**NDUFB3, NADH:ubiquinone oxidoreductase subunit B3, Canis lupus**

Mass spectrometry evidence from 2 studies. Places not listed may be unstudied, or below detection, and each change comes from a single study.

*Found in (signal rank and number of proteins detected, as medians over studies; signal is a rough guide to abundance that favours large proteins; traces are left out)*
endothelial colony-forming cells  no. 1900 of 7200 (1 study)

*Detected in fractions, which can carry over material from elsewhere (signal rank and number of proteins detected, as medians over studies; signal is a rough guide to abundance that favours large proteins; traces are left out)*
distal colon, mucus  no. 480 of 3600 (1 study)
cecum, mucus  no. 540 of 2700 (1 study)
proximal colon, mucus  no. 920 of 3200 (1 study)